# Arabidopsis thaliana THIC (Phosphomethylpyrimidine synthase, chloroplastic)

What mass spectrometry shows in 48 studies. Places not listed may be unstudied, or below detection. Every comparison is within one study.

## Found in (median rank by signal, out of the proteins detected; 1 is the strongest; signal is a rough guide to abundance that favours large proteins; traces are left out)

- cell suspension culture; no. 490 of 4800 (1 study)
- rosette; no. 620 of 3100 (4 studies, 170 to 860)
- leaf; no. 760 of 2600 (14 studies, middle half 670 to 860)
- shoot; no. 1200 of 4400 (5 studies, 590 to 2200)
- leaf epidermis; no. 1200 of 3700 (1 study)
- seedling; no. 1700 of 4500 (14 studies, middle half 1300 to 1800)
- whole plant; no. 2000 of 4600 (5 studies, 480 to 2300)
- leaf epidermis (Arabidopsis thaliana with Fusarium graminearum); no. 1800 of 3600 (1 study)
- cultured cells; no. 2700 of 5100 (2 studies, 1300 to 4100)

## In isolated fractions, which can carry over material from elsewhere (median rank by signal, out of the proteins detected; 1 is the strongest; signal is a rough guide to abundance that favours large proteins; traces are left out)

- leaf, ammonium sulfate fraction; no. 93 of 1300 (1 study)

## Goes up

- leaves of 5-week-old Arabidopsis thaliana Col-0 plants; 8 h high light vs normal light: 1.5-fold (n=4)
- seedlings of Arabidopsis thaliana Col-0; clpc1 mutant vs wild type: 2.8-fold (n=3)
- seedlings of Arabidopsis thaliana Col-0; gun1-101 clpc1 double mutant (20 days) vs wild type (11 days): 2.8-fold (n=3)
- whole seedlings of Arabidopsis thaliana Col-0 grown 3 days in the dark; 48 h white light vs 0 h (etiolated): 2-fold (n=3)
- whole seedlings of Arabidopsis thaliana Col-0 grown 3 days in the dark; 72 h white light vs 0 h (etiolated): 2.3-fold (n=3)
- whole seedlings of Arabidopsis thaliana Col-0 grown 3 days in the dark; 96 h white light vs 0 h (etiolated): 2.5-fold (n=3)

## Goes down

- Arabidopsis thaliana suspension cell cultures; phosphate vs phosphate-starved: 1.6-fold (n=4)
- rosette leaves of hydroponically grown Arabidopsis thaliana Col-0 plants; iron deficiency vs control: 3.2-fold (n=4)
- rosette leaves of hydroponically grown Arabidopsis thaliana Col-0 plants; simultaneous copper and iron deficiency vs control: 3-fold (n=4)
- leaves of hydroponically grown Arabidopsis thaliana plants carrying dexamethasone-inducible Agrobacterium ipt (DEX:IPT); cold (5 °C, 7 days) in the dark vs 20 °C at standard light, both with dexamethasone: 4.1-fold
- leaves of 28-day-old Arabidopsis thaliana plants; pNHP1 line vs wild type: 1.8-fold (n=3)
- leaves of 28-day-old Arabidopsis thaliana plants; pNHP2 line vs wild type: 1.9-fold (n=3)
- 3-day-old Arabidopsis thaliana seedlings; bpg2 mutant with heterozygous uS10c deletion vs wild type: 2.8-fold (n=3)
- seedlings of Arabidopsis thaliana Col-0; 150 mM NaCl for 2 days vs untreated, in Col-0: 2.7-fold (n=3)
- seedlings of Arabidopsis thaliana bes1-D mutant; 150 mM NaCl for 2 days vs untreated, in bes1-D: 3.1-fold (n=3)
- 12-day-old Arabidopsis thaliana seedlings; snap33-1 mutant vs wild type: 2.5-fold (n=3)
- 15-day-old Arabidopsis thaliana Col-0 seedlings grown on MS agar with 1% sucrose; cycloheximide (24 h) vs no cycloheximide (24 h), wild type: 8.8-fold (n=5)
- 6-day-old Arabidopsis thaliana Col-0 seedlings; lincomycin vs untreated, in Col-0: 4-fold (n=3)
- 6-day-old Arabidopsis thaliana gun1-102 mutant seedlings; lincomycin vs untreated, in gun1-102 mutant: 3.2-fold (n=3)
- whole Arabidopsis thaliana plants; var1-1 mutant vs wild type, under cold stress at 12 °C: 3.2-fold (n=3)
- Arabidopsis thaliana Col-0 plants; carbon starvation vs control with carbon: 1.6-fold (n=4)
- Arabidopsis thaliana Col-0 plants; nitrogen starvation vs control with nitrogen: 5.6-fold (n=4)
- Arabidopsis thaliana plants; carbon starvation vs control with carbon, in atg5 knockout: 9-fold (n=4)
- Arabidopsis thaliana plants; carbon starvation vs control with carbon, in atg7 knockout: 2.6-fold (n=4); this study has 3 more such comparisons

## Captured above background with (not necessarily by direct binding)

- anti-GFP pull-downs from Arabidopsis thaliana seedlings; GFP-FREE1 pull-down vs GFP alone: quantified only in GFP-FREE1 (n=3)